rsgA – Small ribosomal subunit biogenesis GTPase RsgA 1, mitochondrial in Arabidopsis thaliana

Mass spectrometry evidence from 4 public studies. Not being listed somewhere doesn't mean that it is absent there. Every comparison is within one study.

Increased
- seedlings of Arabidopsis thaliana Col-0; clpc1 mutant vs wild type: 4.6-fold (n=3)
- seedlings of Arabidopsis thaliana Col-0; gun1-101 clpc1 double mutant (20 days) vs wild type (11 days): 3.8-fold (n=3)
- 8-day-old dark-grown seedlings of Arabidopsis thaliana; lon1-1 mutant vs wild type Col-0: 1.8-fold (n=3)

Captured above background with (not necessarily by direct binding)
- streptavidin pull-downs of biotinylated proteins from leaves of Arabidopsis thaliana plants; Tic22-TurboID vs no TurboID, Col-0, high light: 5.8-fold (n=3)
- streptavidin pull-downs of biotinylated proteins from Arabidopsis thaliana seedlings; Turbo-FMT pull-down vs Turbo-YFP pull-down: quantified only in Turbo-FMT (n=3)